== Homo sapiens Cadherin-4 (CDH4) ==

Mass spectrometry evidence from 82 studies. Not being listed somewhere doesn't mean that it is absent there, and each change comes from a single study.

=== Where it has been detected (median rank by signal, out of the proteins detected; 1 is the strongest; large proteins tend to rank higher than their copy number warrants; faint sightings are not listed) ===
• cerebrospinal fluid	rank 430 of 820 (16 studies, middle half 350 to 500)
• aqueous humor	rank 700 of 1500 (2 studies, 700 to 710)
• LX-2 cells	rank 2000 of 7300 (2 studies, 1500 to 2500)
• pheochromocytoma cells	rank 1400 of 3600 (1 study)
• iPSC-derived neurons	rank 2300 of 6900 (3 studies, 2300 to 4000)
• urine	rank 1300 of 2000 (1 study)
• brain organoids (Homo sapiens with Oropouche virus)	rank 2300 of 5200 (1 study)
• glioblastoma	rank 2900 of 8300 (2 studies)
• CA1 region of hippocampus	rank 2400 of 5300 (1 study)
• cortical organoids	rank 2800 of 6100 (1 study)
• U251 cells	rank 2900 of 6600 (2 studies, 2900 to 3000)
• cerebral cortex	rank 2800 of 6100 (2 studies, 2800 to 2900)
• induced neurons	rank 3300 of 8000 (2 studies, 3100 to 3400)
• cerebral organoids	rank 3200 of 7500 (3 studies, 3100 to 3700)
• iPSC-derived cortical neurons	rank 2600 of 4600 (1 study)
• hippocampus	rank 2600 of 4700 (2 studies, 2500 to 2700)
• entorhinal cortex	rank 2900 of 4800 (1 study)
• hippocampal graft (Homo sapiens with Mus musculus)	rank 3700 of 7600 (1 study)
• perirhinal cortex	rank 3100 of 4900 (1 study)
• U2OS cells	rank 4500 of 9300 (2 studies, 4400 to 4500)
• prefrontal cortex	rank 4500 of 8500 (1 study)
• temporal cortex	rank 3600 of 5300 (1 study)
• medulloblastoma	rank 4400 of 7700 (2 studies, 3700 to 5200)
• Jurkat cells	rank 4600 of 7700 (1 study)
• ARPE-19 cells	rank 4900 of 8300 (1 study)
• neural stem cells	rank 5200 of 8400 (2 studies, 3700 to 6700)
• medulloblastoma tumor	rank 5200 of 8300 (1 study)
• A549 cells	rank 5600 of 8500 (2 studies, 5100 to 6000)

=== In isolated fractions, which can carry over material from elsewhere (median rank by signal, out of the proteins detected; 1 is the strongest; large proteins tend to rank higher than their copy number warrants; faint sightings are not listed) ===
• TOM-1 cells, cell surface	rank 150 of 2300 (1 study)
• SUP-B15 cells, cell surface	rank 190 of 2300 (1 study)
• OVCAR-8 cells, cell surface	rank 140 of 1300 (1 study)
• pancreatic stellate cells, cell surface	rank 190 of 1800 (1 study)
• WI-26 fibroblasts, culture medium	rank 260 of 2000 (1 study)
• HaCaT cells, cell surface	rank 230 of 1100 (1 study)
• MDA-MB-231 cells, culture medium	rank 440 of 2800 (2 studies, 410 to 480)
• iPSC-derived astrocytes, culture medium	rank 550 of 3100 (1 study)
• T47D cells, mitochondria	rank 580 of 2100 (1 study)

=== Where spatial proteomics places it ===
• endoplasmic reticulum (UniProt gives cell membrane)	A549 cells
• plasma membrane	U2OS cells

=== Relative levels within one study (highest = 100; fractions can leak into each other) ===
• central nervous system cancer cell lines 100, biliary tract cancer cell lines 85, autonomic ganglia cancer cell lines 83, thyroid cancer cells 76, down to large intestine cancer cell lines 3
• TOM-1 cells cell surface 100, SUP-B15 cells cell surface 77, RS4;11 cells cell surface 1
• SUP-B15 cells 100, TMD5 cells 98, COG-LL-394h cells 68, MOLT-13 cells 24, down to P12-ICHIKAWA cells 10
• fractions of MDA-MB-231 cells: large extracellular vesicles 100, small extracellular vesicles 90, blebbisomes 64, motile vesicles 38

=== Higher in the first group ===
• 10-week cortical organoids differentiated from human induced pluripotent stem cells vs human induced pluripotent stem cells (UCLiOO017-A-1 line); cortical organoids (IDMA medium) vs undifferentiated iPSCs: quantified only in IDMA organoid (n=3)
• 10-week cortical organoids differentiated from human induced pluripotent stem cells vs human induced pluripotent stem cells (UCLiOO017-A-1 line); cortical organoids (BrainPhys medium) vs undifferentiated iPSCs: quantified only in BrainPhys organoid (n=3)
• embryoid bodies differentiated from human H9 embryonic stem cells vs human H9 embryonic stem cells; embryoid body differentiation vs undifferentiated stem cells: 2.1-fold (n=3)
• human Hap1 cells; chloroquine vs untreated, both DDI2 knockout: 2-fold (n=2)
• human hiPSC-derived Ngn2-induced neurons vs human hiPSCs; Ngn2-induced neurons (18 days) vs hiPSCs: 11-fold (n=2)
• H9 human embryonic stem cells differentiating into induced neurons by NGN2 induction; day 2 vs day 0 of neuronal differentiation: 1.5-fold (n=2)
• H9 human embryonic stem cells differentiating into induced neurons by NGN2 induction; day 4 vs day 0 of neuronal differentiation: 1.4-fold (n=2)
• H9 human embryonic stem cells differentiating into induced neurons by NGN2 induction; day 6 vs day 0 of neuronal differentiation: 1.7-fold (n=2)
• H9 human embryonic stem cells differentiating into induced neurons by NGN2 induction; day 8 vs day 0 of neuronal differentiation: 1.6-fold (n=2); this study has 2 more such comparisons
• human iPSC-derived cells carrying doxycycline-inducible NGN2, cultured feeder-free; day 14 of neuronal induction vs undifferentiated iPSCs: quantified only in Day 14 neurons (n=3)
• human KOLF2.1J iPSCs differentiated into neurons in culture; day 10 of neuronal differentiation vs undifferentiated iPSCs: 2.6-fold (n=5)
• human KOLF2.1J iPSCs differentiated into neurons in culture; day 14 of neuronal differentiation vs undifferentiated iPSCs: 4-fold (n=5)
• human KOLF2.1J iPSCs differentiated into neurons in culture; day 21 of neuronal differentiation vs undifferentiated iPSCs: 5.2-fold (n=5)
• human KOLF2.1J iPSCs differentiated into neurons in culture; day 28 of neuronal differentiation vs undifferentiated iPSCs: 6.8-fold (n=5)
• human ReNcell neural stem cells differentiated into neurons; day 8 vs day 0 of neuronal induction, 2D culture: 1.4-fold (n=2)
• human ReNcell neural stem cells differentiated into neurons; day 8 vs day 0 of neuronal induction, 3D culture: 1.3-fold (n=2)
• urine of adult people; CKD stage 5 vs CKD stage 1: 2.2-fold (n=9)

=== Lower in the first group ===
• cerebrospinal fluid from human patients; subarachnoid hemorrhage vs control: 2-fold (n=4)
• secreted proteins in conditioned medium of cultured human cells; STM METTL3 inhibitor vs DMSO: 1.5-fold (n=4)
• human HFFF-TERT fibroblasts, cell-surface glycoprotein enrichment; vaccinia virus infection (18 h) vs mock: 1.9-fold (n=2)
• human KOLF2.1J iPSCs differentiated into neurons in culture; day 3 of neuronal differentiation vs undifferentiated iPSCs: 1.8-fold (n=5)
• human iPSC-derived (KOLF2.1J) neurons differentiated for 21 days; HSV-1 (MOI 0.1, 5 days) vs mock infection: 4.4-fold (n=3)
• human iPSC-derived (KOLF2.1J) neurons differentiated for 21 days; HSV-1 (MOI 1, 5 days) vs mock infection: quantified only in mock 5 d (n=3)
• human iPSC-derived (KOLF2.1J) neurons differentiated for 21 days; HSV-1 (MOI 5, 5 days) vs mock infection: 5-fold (n=3)
• human LX-2 hepatic stellate cell line lysates; TGF-β1 vs untreated: 1.6-fold (n=6)
• serum-free culture medium of human MDA-MB-231 breast cancer cells; palbociclib (7 days) vs DMSO: 2.2-fold (n=3)
• human MDA-MB-231 triple-negative breast cancer cells; radioresistant vs parental (radiosensitive): 2.5-fold (n=3)
• human VCaP prostate cancer cells after 2 days in hormone-deprived medium; 1 nM R1881 for 28 h vs DMSO: 1.7-fold (n=3)

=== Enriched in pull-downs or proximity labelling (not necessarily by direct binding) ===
• streptavidin pull-downs of surface proximity-biotinylated proteins from human BLM melanoma cells; anti-PD-L1 proximity biotinylation pull-down vs IgG1 isotype control: 3.3-fold (n=3)
• cell surface of human 293T cells; biotinylated glycoproteins vs non-biotinylated background, parental cells: quantified only in PAR surface (n=4)
• immunoprecipitates from cytosolic fractions of human neural stem cells; MAP1B pull-down vs control pull-down, cytosolic fraction: quantified only in cytosol MAP1B (n=3)
• streptavidin pull-downs from patient-derived glioblastoma culture U3047MG; endocytosed biotinylated capture vs control capture, hypoxia: quantified only in Endocytosed hypoxia (n=3)

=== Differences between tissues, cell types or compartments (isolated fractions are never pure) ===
• extracellular vesicles isolated by density gradient from postmortem brain tissue of individuals with Alzheimer's disease; density fraction 4 (endo-lysosomal-enriched EVs) vs fraction 1 (plasma membrane-enriched EVs): 3.5-fold lower (n=8)
• Homo sapiens culture medium; CAF secretome vs colorectal cancer cell secretome: 1.5-fold higher (n=9)
• Homo sapiens cerebrospinal fluid; extracellular vesicles vs input CSF: 5.5-fold lower (n=2, technical repeats)
• extracellular vesicles from human MDA-MB-231 breast cancer cells; MoVes vs small EVs: 2.3-fold lower (n=3)